## hsd17b12b Very-long-chain 3-oxoacyl-CoA reductase-B in Danio rerio [Q6QA33]

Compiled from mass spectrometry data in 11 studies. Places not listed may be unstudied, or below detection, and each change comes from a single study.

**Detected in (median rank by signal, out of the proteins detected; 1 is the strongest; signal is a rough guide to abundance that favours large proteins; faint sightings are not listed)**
- liver; rank 480 of 3000 (2 studies, 290 to 660)
- PAC2 cells; rank 800 of 6400 (1 study)
- brain; rank 340 of 800 (1 study)
- retina; rank 620 of 1300 (1 study)
- embryo; rank 1500 of 5700 (2 studies, 1100 to 1900)
- sperm; rank 1900 of 4700 (1 study)
- ventricle; rank 2000 of 5000 (1 study)
- larval trunk; rank 2200 of 5700 (1 study)
- atrium; rank 2100 of 5300 (1 study)
- larva; rank 2700 of 6000 (1 study)